ACTG1 Actin gamma 1, Felis catus [M3W6I2]

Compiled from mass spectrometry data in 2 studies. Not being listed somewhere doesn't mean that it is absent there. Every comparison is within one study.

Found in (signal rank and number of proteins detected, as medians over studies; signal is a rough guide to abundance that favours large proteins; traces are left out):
* skeletal muscle  rank 4 of 2100 (1 study)
* connective tissue  rank 140 of 1800 (1 study)
* urine  rank 55 of 200 (1 study)
* adipose tissue  rank 79 of 350 (1 study)